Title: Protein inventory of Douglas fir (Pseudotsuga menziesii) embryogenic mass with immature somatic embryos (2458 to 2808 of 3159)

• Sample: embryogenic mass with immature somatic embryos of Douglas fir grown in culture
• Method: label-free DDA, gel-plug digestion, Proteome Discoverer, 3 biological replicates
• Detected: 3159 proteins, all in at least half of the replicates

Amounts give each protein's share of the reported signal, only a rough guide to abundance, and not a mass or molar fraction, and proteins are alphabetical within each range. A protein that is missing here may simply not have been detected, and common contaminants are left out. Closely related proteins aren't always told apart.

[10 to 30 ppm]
CAS1_BOVIN; KRHB1_HUMAN; ATP-dependent DNA helicase DDM1 (PSME_00000065-RA); pyridoxal biosynthesis protein PDX2 (PSME_00000113-RA); aldo-keto reductase family 4 member C9 (PSME_00000148-RA); xylose isomerase (PSME_00000267-RA); ribosome biogenesis protein NSA1 (PSME_00000426-RA); ATP-dependent chaperone ClpB (PSME_00000476-RA); chaperone protein ClpB1 (PSME_00000477-RA); Fatty acid hydroxylase superfamily isoform 2 (PSME_00000628-RA); RNA polymerase II transcriptional coactivator KELP (PSME_00000729-RA); threonine dehydratase biosynthetic, chloroplastic (PSME_00000841-RA); mitochondrial fission 1 protein A (PSME_00000872-RA); DNA polymerase delta subunit 3-like isoform X1 (PSME_00000924-RA); probable eukaryotic translation initiation factor 5-1 (PSME_00000943-RA); porphobilinogen deaminase, chloroplastic-like isoform X3 (PSME_00001081-RA); myosin-9 (PSME_00001240-RA).
Uncharacterized protein isoform 1 (PSME_00001472-RA); beta-glucosidase 24-like (PSME_00001519-RA); ADP-glucose phosphorylase (PSME_00001542-RA); V-type proton ATPase subunit H (PSME_00001581-RA); probable acyl-activating enzyme 1, peroxisomal (PSME_00001699-RA); probable rhamnogalacturonate lyase B (PSME_00001722-RA); E3 ubiquitin-protein ligase RGLG1-like (PSME_00002049-RA); protein GDAP2 homolog (PSME_00002306-RA); transcription elongation factor A protein 1-like (PSME_00002373-RA); PSME_00002377-RA; PSME_00002424-RA; 3-methyl-2-oxobutanoate hydroxymethyltransferase 1, mitochondrial-like (PSME_00002594-RA); 3-methyl-2-oxobutanoate hydroxymethyltransferase 1, mitochondrial-like (PSME_00002595-RA); ras-related protein Rab7-like (PSME_00002763-RA); 5-methyltetrahydropteroyltriglutamate--homocysteine methyltransferase 1 (PSME_00002768-RA); ABC transporter C family member 2 (PSME_00003012-RA); acyl-coenzyme A oxidase 3, peroxisomal-like (PSME_00003030-RA).
60S ribosomal protein L24-1 isoform 1 (PSME_00003184-RA); EH domain-containing protein 1 (PSME_00003192-RA); photosystem II 44 kDa protein (chloroplast) (PSME_00003195-RA); large subunit GTPase 1 homolog (PSME_00003251-RA); CCR4-NOT transcription complex subunit 1-like (PSME_00003288-RA); importin-5-like (PSME_00003330-RA); mannosyl-oligosaccharide 1,2-alpha-mannosidase MNS3 isoform X2 (PSME_00004217-RA); asparagine synthetase (PSME_00004258-RA); importin-9 (PSME_00004269-RA); probable phenylalanine--tRNA ligase beta subunit (PSME_00004321-RA); polyadenylate-binding protein-interacting protein 12-like (PSME_00004553-RA); brefeldin A-inhibited guanine nucleotide-exchange protein 5 isoform X2 (PSME_00004672-RA); serine/threonine-protein phosphatase 2A 65 kDa regulatory subunit A beta isoform (PSME_00005069-RA); ATP binding protein, putative (PSME_00005192-RA); subtilisin-like protease (PSME_00005252-RA); E3 UFM1-protein ligase 1 homolog isoform X2 (PSME_00005486-RA); histone H2AX-like (PSME_00005538-RA).
probable phospholipid hydroperoxide glutathione peroxidase (PSME_00005643-RA); alpha-galactosidase (PSME_00005678-RA); vignain-like (PSME_00005684-RA); laccase-12 (PSME_00005887-RA); GRF1-interacting factor 1-like isoform X1 (PSME_00005904-RA); nudix hydrolase 19, chloroplastic (PSME_00006060-RA); pectinesterase QRT1 (PSME_00006227-RA); deoxyhypusine synthase, putative (PSME_00006287-RA); 5'-adenylylsulfate reductase 3, chloroplastic (PSME_00006399-RA); conserved oligomeric Golgi complex subunit 3 (PSME_00006420-RA); 4-coumarate--CoA ligase-like 5 (PSME_00006443-RA); expansin A10 (PSME_00006586-RA); 3-ketoacyl-CoA thiolase 2, peroxisomal isoform X1 (PSME_00006653-RA); heat shock 70 kDa protein 14-like (PSME_00006659-RA); probable linoleate 9S-lipoxygenase 5 isoform X1 (PSME_00006851-RA); ras-related protein RABD1 (PSME_00006929-RA); DNA (cytosine-5)-methyltransferase 1-like isoform X2 (PSME_00006963-RA).
ubiquitin-conjugating enzyme 25, E2-like protein (PSME_00007239-RA); DNA-directed RNA polymerase II subunit RPB2 (PSME_00007346-RA); bifunctional epoxide hydrolase 2 (PSME_00007495-RA); subtilisin-like protease SBT5.3 (PSME_00007758-RA); 17.1 kDa class II heat shock protein-like (PSME_00008030-RA); zeta-carotene desaturase, chloroplastic/chromoplastic (PSME_00008057-RA); LOW QUALITY PROTEIN: probable alanine--tRNA ligase, chloroplastic (PSME_00008087-RA); ARM repeat superfamily protein isoform 1 (PSME_00008174-RA); probable pectinesterase/pectinesterase inhibitor 51 (PSME_00008316-RA); E3 ubiquitin-protein ligase RGLG2 (PSME_00008345-RA); beta-galactosidase 8 (PSME_00008386-RA); aldose reductase (PSME_00008578-RA); peroxidase 72 (PSME_00008667-RA); dnaJ protein ERDJ2A (PSME_00008938-RA); histidine--tRNA ligase (PSME_00008985-RA); heparanase-like protein 3 isoform X1 (PSME_00009115-RA); ATP-dependent DNA helicase 2 subunit KU80 (PSME_00009133-RA).
structural maintenance of chromosomes protein 2-1 (PSME_00009186-RA); histone H2B (PSME_00009433-RA); pathogenesis-related protein PR-4 (PSME_00009548-RA); protein TUNICAMYCIN INDUCED 1 (PSME_00009744-RA); isocitrate lyase-like (PSME_00010331-RA); not_annotated (PSME_00010379-RA); programmed cell death protein 4-like (PSME_00010763-RA); vesicle-associated membrane protein 711 (PSME_00010837-RA); soluble starch synthase 1, chloroplastic/amyloplastic (PSME_00010917-RA); putative 3,4-dihydroxy-2-butanone kinase isoform X1 (PSME_00010995-RA); Interactor of constitutive active ROPs 2 (PSME_00011219-RA); LOW QUALITY PROTEIN: elongation factor Tu GTP-binding domain-containing protein 1 (PSME_00011285-RA); subtilisin-like protease isoform X1 (PSME_00011378-RA); dentin sialophosphoprotein-like (PSME_00011412-RA); LOW QUALITY PROTEIN: CO(2)-response secreted protease (PSME_00011639-RA); Senescence/dehydration-associated protein-related isoform 3 (PSME_00011666-RA); kinesin-13A (PSME_00012184-RA).
HMG1/2-like protein (PSME_00012287-RA); ubiquitin fusion degradation protein 1 homolog isoform X2 (PSME_00012425-RA); dihydroflavonol-4-reductase (PSME_00012477-RA); cell division control protein 2 homolog (PSME_00012519-RA); Ferredoxin--nitrite reductase (PSME_00012777-RA); translation initiation factor IF-2, chloroplastic isoform X1 (PSME_00013306-RA); translation initiation factor IF-2, chloroplastic-like (PSME_00013307-RA); protoporphyrinogen oxidase, mitochondrial isoform X1 (PSME_00013533-RA); probable chalcone--flavonone isomerase 3 (PSME_00013602-RA); beta-galactosidase-like (PSME_00013756-RA); probable hydroxyacylglutathione hydrolase 2, chloroplast-like (PSME_00013870-RA); glutathione-s-transferase theta, gst, putative (PSME_00014377-RA); protein HOTHEAD-like isoform X2 (PSME_00014570-RA); gamma-glutamyltranspeptidase 3 isoform X2 (PSME_00014860-RA); endoglucanase 3-like isoform X1 (PSME_00014943-RA); UDP-glycosyltransferase 86A1 (PSME_00014988-RA); phosphoglucan phosphatase DSP4, amyloplastic (PSME_00015027-RA).
coatomer subunit beta-1 (PSME_00015393-RA); heat shock 22K family protein (PSME_00015518-RA); probable N-acetyl-gamma-glutamyl-phosphate reductase, chloroplastic (PSME_00015539-RA); 4-diphosphocytidyl-2-C-methyl-D-erythritol kinase, chloroplastic/chromoplastic-like (PSME_00015789-RA); ENOYL-ACP REDUCTASE 1 family protein (PSME_00015890-RA); thaumatin-like protein (PSME_00016087-RA); IAA-amino acid hydrolase ILR1-like 6 (PSME_00016123-RA); EXORDIUM like 2 (PSME_00016661-RA); Eukaryotic translation initiation factor-related, putative isoform 3 (PSME_00016677-RA); NADH dehydrogenase (PSME_00016967-RA); 40S ribosomal protein S12-like (PSME_00017034-RA); lipase-like PAD4 (PSME_00017116-RA); serine racemase (PSME_00017673-RA); Plastid developmental protein DAG (PSME_00017758-RA); subtilisin-like protease (PSME_00017871-RA); protein TIC 22, chloroplastic (PSME_00018022-RA); general transcription factor IIF subunit 2-like (PSME_00018088-RA).
zinc finger protein 622 isoform X1 (PSME_00018130-RA); pyruvate dehydrogenase (acetyl-transferring) kinase, mitochondrial (PSME_00018188-RA); oleoyl-acyl carrier protein thioesterase, chloroplastic (PSME_00018254-RA); remodeling and spacing factor 1 isoform X1 (PSME_00018260-RA); 40S ribosomal protein S25-2-like (PSME_00018601-RA); thioredoxin reductase NTRB-like (PSME_00018648-RA); IST1-like protein (PSME_00018706-RA); peroxisomal (S)-2-hydroxy-acid oxidase GLO1-like (PSME_00018735-RA); jasmonate O-methyltransferase-like (PSME_00018905-RA); aspartic proteinase Asp1 (PSME_00019161-RA); probable L-ascorbate peroxidase 6, chloroplastic isoform X1 (PSME_00019162-RA); PI-PLC X domain-containing protein At5g67130 (PSME_00019312-RA); aconitate hydratase, cytoplasmic (PSME_00019346-RA); protein WEAK CHLOROPLAST MOVEMENT UNDER BLUE LIGHT 1-like (PSME_00019474-RA); putative eukaryotic translation initiation factor 5-2 (PSME_00019484-RA); multicopper oxidase LPR2-like (PSME_00019626-RA); endoribonuclease Dicer homolog 2a-like isoform X5 (PSME_00019846-RA).
alcohol dehydrogenase, putative (PSME_00019890-RA); DAO-domain-containing protein (PSME_00019924-RA); Stearoy-ACP desaturase (PSME_00019961-RA); serine/arginine-rich-splicing factor SR34-like (PSME_00019984-RA); protein MTL1-like (PSME_00020082-RA); O-fucosyltransferase family protein (PSME_00020472-RA); hydrolase, NUDIX family protein (PSME_00020572-RA); protein ECERIFERUM 26-like (PSME_00020576-RA); glutathione S-transferase omega-like 2 isoform X2 (PSME_00020622-RA); somatic embryogenesis receptor kinase 1 (PSME_00020747-RA); nucleolar protein 16 (PSME_00020959-RA); macrophage migration inhibitory factor isoform X1 (PSME_00021431-RA); PSME_00021432-RA; 17.1 kDa class II heat shock protein (PSME_00021602-RA); PSME_00022454-RA; CBS domain-containing protein CBSCBSPB3 (PSME_00022497-RA); probable xyloglucan endotransglucosylase/hydrolase (PSME_00022622-RA).
ABC transporter B family member 15-like (PSME_00023028-RA); gamma tubulin (PSME_00023615-RA); caffeoylshikimate esterase-like isoform X1 (PSME_00023630-RA); PSME_00023820-RA; LOW QUALITY PROTEIN: replication protein A 70 kDa DNA-binding subunit A-like (PSME_00023846-RA); sucrose synthase 2 (PSME_00023872-RA); GEM-like protein 5 (PSME_00024379-RA); E3 ubiquitin-protein ligase ORTHRUS 2 isoform X1 (PSME_00024386-RA); serine hydroxymethyltransferase 3, chloroplastic-like (PSME_00024535-RA); LOW QUALITY PROTEIN: serine carboxypeptidase 2-like (PSME_00024729-RA); benzyl alcohol O-benzoyltransferase (PSME_00025152-RA); adenine nucleotide transporter BT1, chloroplastic/mitochondrial (PSME_00025177-RA); dipeptidyl-peptidase 5-like (PSME_00025376-RA); TBC1 domain family member 13-like (PSME_00025493-RA); cell division control protein 48 homolog D (PSME_00025512-RA); dentin sialophosphoprotein-like isoform X3 (PSME_00025819-RA); probable LRR receptor-like serine/threonine-protein kinase At5g59680 (PSME_00025895-RA).
peptide methionine sulfoxide reductase B5-like isoform X1 (PSME_00025997-RA); carboxypeptidase Y-like (PSME_00026021-RA); aldehyde dehydrogenase family 2 member B7, mitochondrial-like (PSME_00026199-RA); protein disulfide oxidoreductase, putative (PSME_00026375-RA); Alpha-amylase isozyme 2A (PSME_00026488-RA); E3 ubiquitin-protein ligase RING1-like (PSME_00026521-RA); katanin p60 ATPase-containing subunit A1 (PSME_00026527-RA); S-adenosylmethionine synthase 2 (PSME_00026580-RA); aspartic proteinase nepenthesin-1 (PSME_00026776-RA); beta-galactosidase 3 isoform X2 (PSME_00026931-RA); PSME_00027173-RA; protein MATERNALLY EXPRESSED GENE 5-like (PSME_00027427-RA); PSME_00027428-RA; stem-specific protein TSJT1-like (PSME_00027493-RA); mitogen-activated protein kinase homolog NTF6 (PSME_00027505-RA); peroxisomal primary amine oxidase (PSME_00027585-RA); NADH dehydrogenase (PSME_00028045-RA).
protein TIC 100 (PSME_00028350-RA); (R)-mandelonitrile lyase-like isoform X1 (PSME_00028418-RA); replication protein A 70 kDa DNA-binding subunit B-like (PSME_00028821-RA); zeaxanthin epoxidase, chloroplastic-like isoform X1 (PSME_00028832-RA); signal recognition particle subunit SRP68 (PSME_00029091-RA); retinol dehydrogenase 12-like isoform X1 (PSME_00029181-RA); Acid phosphatase 1 precursor, putative (PSME_00029239-RA); 1-deoxy-D-xylulose 5-phosphate reductoisomerase, chloroplastic (PSME_00029358-RA); tyrosyl-DNA phosphodiesterase 2-like isoformX1 (PSME_00029523-RA); nifU-like N-terminal domain-containing protein (PSME_00029681-RA); endoplasmic oxidoreductin-2-like isoform X1 (PSME_00029685-RA); LOW QUALITY PROTEIN: AMP deaminase (PSME_00029755-RA); alpha carbonic anhydrase 7 (PSME_00029877-RA); universal stress protein A-like protein isoform X1 (PSME_00030126-RA); uridine-cytidine kinase C (PSME_00030178-RA); methyl-CpG-binding domain-containing protein 5 isoform X3 (PSME_00030196-RA); intron-binding protein aquarius isoform X1 (PSME_00030246-RA).
nuclear pore complex protein NUP50A (PSME_00030813-RA); (-)-camphene/tricyclene synthase, chloroplastic-like isoform X2 (PSME_00030854-RA); RNA-binding protein CP29B, chloroplastic (PSME_00030979-RA); UDP-glycosyltransferase 74F1-like (PSME_00031065-RA); cyclic phosphodiesterase (PSME_00031100-RA); mitochondrial aldehyde dehydrogenase family protein (PSME_00031225-RA); isoflavone reductase-like protein (PSME_00031495-RA); 40S ribosomal protein S2-2-like (PSME_00031543-RA); MLP-like protein 423 (PSME_00031572-RA); ribulose bisphosphate carboxylase/oxygenase activase, chloroplastic isoform X1 (PSME_00031611-RA); brefeldin A-inhibited guanine nucleotide-exchange protein 2 (PSME_00031685-RA); not_annotated (PSME_00031944-RA); rab proteins geranylgeranyltransferase component A 1 isoform X2 (PSME_00032161-RA); glutathione-dependent formaldehyde dehydrogenase (PSME_00032232-RA); neutral alpha-glucosidase C-like (PSME_00032385-RA); cinnamoyl-CoA reductase 1-like (PSME_00032578-RA); Elongation factor Ts (PSME_00032632-RA).
ribulose-phosphate 3-epimerase, cytoplasmic isoform (PSME_00032957-RA); putative quinone-oxidoreductase homolog, chloroplastic (PSME_00032975-RA); putative quinone-oxidoreductase homolog, chloroplastic (PSME_00032976-RA); caffeic acid 3-O-methyltransferase (PSME_00032996-RA); pumilio homolog 1 (PSME_00033160-RA); BSD domain-containing protein 1-like (PSME_00033328-RA); tubulin-folding cofactor E (PSME_00033377-RA); monocopper oxidase-like protein SKU5 (PSME_00033818-RA); tetraspanin-3 (PSME_00034007-RA); replication factor C subunit 2 isoform X2 (PSME_00034134-RA); yth domain-containing protein, putative (PSME_00034306-RA); uracil phosphoribosyltransferase (PSME_00034437-RA); PSME_00034789-RA; A-kinase anchor protein 12-like isoform X3 (PSME_00035591-RA); vacuolar protein sorting-associated protein 27 isoform X1 (PSME_00035623-RA); protein HHL1, chloroplastic-like isoform X2 (PSME_00035674-RA); neutral ceramidase-like (PSME_00036102-RA).
RNA polymerase II-associated protein 3 isoform X2 (PSME_00036218-RA); serine carboxypeptidase-like 27 (PSME_00036525-RA); tryptophan synthase beta chain 1-like (PSME_00036777-RA); ATP synthase CF1 beta chain (chloroplast) (PSME_00036887-RA); leucoanthocyanidin dioxygenase (PSME_00037003-RA); D-amino-acid transaminase, chloroplastic (PSME_00037078-RA); probable aquaporin PIP2-8 (PSME_00037366-RA); VHS domain-containing protein At3g16270 isoform X1 (PSME_00037495-RA); PSME_00037516-RA; fibrous sheath CABYR-binding protein-like isoform X2 (PSME_00037888-RA); BAG family molecular chaperone regulator 7-like (PSME_00037936-RA); mitochondrial carnitine/acylcarnitine carrier-like protein (PSME_00038130-RA); gamma-D-glutamyl-meso-diaminopimelate peptidase (PSME_00038197-RA); ankyrin repeat domain-containing protein, chloroplastic (PSME_00038214-RA); peroxidase 55-like (PSME_00038357-RA); BON1-associated protein 2 (PSME_00038507-RA); receptor-like serine/threonine-protein kinase ALE2 (PSME_00038613-RA).
beta-ureidopropionase (PSME_00038868-RA); conserved oligomeric Golgi complex subunit 5 (PSME_00039717-RA); cytochrome P450 CYP736A12-like (PSME_00039738-RA); 1-aminocyclopropane-1-carboxylate oxidase 5-like (PSME_00039780-RA); GTP binding protein (PSME_00039953-RA); caleosin isoform X1 (PSME_00040104-RA); IAA-amino acid hydrolase ILR1-like 5 isoform X1 (PSME_00040453-RA); polyadenylation and cleavage factor homolog 4 isoform X3 (PSME_00040454-RA); stress-related protein (PSME_00040985-RA); Glycerol-3-phosphate acyltransferase 6 (PSME_00041112-RA); PSME_00041154-RA; pumilio homolog 2-like (PSME_00041217-RA); mannose-1-phosphate guanylyltransferase 1 (PSME_00041793-RA); (R,S)-reticuline 7-O-methyltransferase-like (PSME_00041841-RA); PSME_00042165-RA; 2-alkenal reductase (NADP(+)-dependent)-like (PSME_00042587-RA); probable polyamine oxidase 5 (PSME_00043255-RA).
protein PMR5 (PSME_00043263-RA); GDP-mannose 3,5-epimerase 2 (PSME_00043806-RA); Uncharacterized protein TCM_046763 (PSME_00043986-RA); RNA and export factor-binding protein 2 (PSME_00044018-RA); feruloyl CoA ortho-hydroxylase 2-like (PSME_00044121-RA); non-specific phospholipase C4 isoform X2 (PSME_00044127-RA); cinnamoyl-CoA reductase 1 (PSME_00044223-RA); 4-coumarate--CoA ligase-like 10 (PSME_00044249-RA); peroxidase 5 (PSME_00044298-RA); Uncharacterized protein isoform 2 (PSME_00044818-RA); putative 4-hydroxy-4-methyl-2-oxoglutarate aldolase 3 (PSME_00045055-RA); pathogen-related protein (PSME_00045239-RA); Multimeric translocon complex in the outer envelope membrane 132 (PSME_00045632-RA); primary amine oxidase-like (PSME_00045666-RA); mitochondrial carnitine/acylcarnitine carrier-like protein (PSME_00045787-RA); UDP-glycosyltransferase 73C3-like (PSME_00046089-RA); RNA polymerase II transcriptional coactivator KIWI (PSME_00046440-RA).
probable protein phosphatase 2C 44 (PSME_00046523-RA); protein STRICTOSIDINE SYNTHASE-LIKE 5-like (PSME_00046906-RA); Putative arsenical pump-driving ATPase (PSME_00047374-RA); caleosin isoform X1 (PSME_00047572-RA); patellin-6 (PSME_00047618-RA); LOW QUALITY PROTEIN: GDSL esterase/lipase At4g01130 (PSME_00047648-RA); cationic peroxidase 1-like (PSME_00047961-RA); probable serine/threonine-protein kinase mps1 (PSME_00048048-RA); hydroquinone glucosyltransferase-like (PSME_00048091-RA); peptidyl-prolyl cis-trans isomerase CYP28, chloroplastic isoform X1 (PSME_00048425-RA); probable inactive purple acid phosphatase 29-like isoform X1 (PSME_00048528-RA); Xyloglucan endotransglucosylase/hydrolase protein A precursor, putative (PSME_00048577-RA); histone deacetylase 19 (PSME_00048616-RA); peroxidase 4-like (PSME_00049328-RA); sugar carrier protein C (PSME_00049464-RA); non-specific phospholipase C1 (PSME_00049467-RA); alkaline/neutral invertase CINV2-like (PSME_00049674-RA).
glucan endo-1,3-beta-glucosidase 13 isoform X1 (PSME_00049875-RA); probable xyloglucan endotransglucosylase/hydrolase protein B (PSME_00050096-RA); mitogen-activated protein kinase homolog NTF6 (PSME_00050097-RA); serine hydroxymethyltransferase 4-like (PSME_00050131-RA); protein HOTHEAD-like (PSME_00050139-RA); germin-like protein 12-2 (PSME_00050468-RA); caffeic acid 3-O-methyltransferase (PSME_00050770-RA); LOW QUALITY PROTEIN: U5 small nuclear ribonucleoprotein 200 kDa helicase-like (PSME_00051380-RA); IAA-amino acid hydrolase ILR1-like 6 (PSME_00051936-RA); photosystem II 22 kDa protein, chloroplastic-like (PSME_00052084-RA); germin-like protein subfamily 1 member 1 (PSME_00052359-RA); TOM1-like protein 2 (PSME_00052581-RA); cysteine-rich receptor-like protein kinase 10 (PSME_00052770-RA); germin-like protein 8-14 (PSME_00052809-RA); heat shock cognate 70 kDa protein 2 (PSME_00052862-RA); probable cinnamyl alcohol dehydrogenase 1 (PSME_00054019-RA); probable glutathione S-transferase (PSME_00054683-RA).
not_annotated (PSME_00055208-RA); UDP-glycosyltransferase 74E1 (PSME_00055291-RA); 3-oxo-Delta(4,5)-steroid 5-beta-reductase (PSME_00055559-RA); SWI/SNF complex component SNF12 homolog (PSME_00055851-RA); serine/threonine-protein phosphatase 6 regulatory ankyrin repeat subunit B-like (PSME_00055903-RA); shikimate O-hydroxycinnamoyltransferase (PSME_00056016-RA); BAHD acyltransferase DCR (PSME_00056043-RA); uncharacterized TPR repeat-containing protein At1g05150-like isoform X1 (PSME_00056090-RA); arogenate dehydratase/prephenate dehydratase 6, chloroplastic-like (PSME_00056615-RA); trafficking protein particle complex subunit 12 (PSME_00056852-RA); BAHD acyltransferase DCR (PSME_00057035-RA).